# Cipc – CLOCK-interacting pacemaker in Mus musculus

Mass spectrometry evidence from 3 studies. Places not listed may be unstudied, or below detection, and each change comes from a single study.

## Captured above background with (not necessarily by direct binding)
BMAL1 pull-down vs control IgG, in anti-BMAL1, anti-CLOCK and control IgG chromatin pull-downs from crosslinked nuclear extracts of kidney of adult C57BL/6N mice: quantified only in Kidney BMAL1 (n=4)
anti-PER2 immunoprecipitation vs IgG control, wild-type extract, in immunoprecipitates from liver nuclear extracts of mice: quantified only in PER2 IP wild-type (n=2)
anti-PER2 immunoprecipitation from wild-type vs Per1/2 knockout extract, in immunoprecipitates from liver nuclear extracts of mice: quantified only in PER2 IP wild-type (n=2)
CLOCK pull-down vs IgG control, ZT7, in chromatin immunoprecipitates from formaldehyde-crosslinked liver of C57BL/6N mice: quantified only in CLOCK ZT7 (n=4)
BMAL1 pull-down vs control IgG, in anti-BMAL1, anti-CLOCK and control IgG chromatin pull-downs from crosslinked nuclear extracts of liver of adult C57BL/6N mice: quantified only in Liver BMAL1 (n=4)
CLOCK pull-down vs control IgG, in anti-BMAL1, anti-CLOCK and control IgG chromatin pull-downs from crosslinked nuclear extracts of liver of adult C57BL/6N mice: quantified only in Liver CLOCK (n=4)

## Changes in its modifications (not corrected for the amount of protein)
S215 phosphorylation (Q8R0W1): JAK2 V617F vs wild-type JAK2, both untreated, in mouse Ba/F3 pro-B cells expressing JAK2: quantified only in V617F untreated (n=4)
S215 phosphorylation (Q8R0W1): EPO vs untreated, wild-type JAK2, in mouse Ba/F3 pro-B cells expressing JAK2: quantified only in WT EPO (n=4)
S215 phosphorylation (Q8R0W1): ruxolitinib and EPO vs EPO alone, wild-type JAK2, in mouse Ba/F3 pro-B cells expressing JAK2: 1.8× higher (n=4)
S215 phosphorylation (Q8R0W1): Ybx1 shRNA knockdown vs non-targeting shRNA, in mouse Ba/F3 pro-B cells expressing JAK2 V617F: 2.1× lower (n=4)
S218 phosphorylation (Q8R0W1): JAK2 V617F vs wild-type JAK2, both untreated, in mouse Ba/F3 pro-B cells expressing JAK2: quantified only in V617F untreated (n=4)
S218 phosphorylation (Q8R0W1): EPO vs untreated, wild-type JAK2, in mouse Ba/F3 pro-B cells expressing JAK2: quantified only in WT EPO (n=4)
S218 phosphorylation (Q8R0W1): ruxolitinib and EPO vs EPO alone, wild-type JAK2, in mouse Ba/F3 pro-B cells expressing JAK2: 1.6× higher (n=4)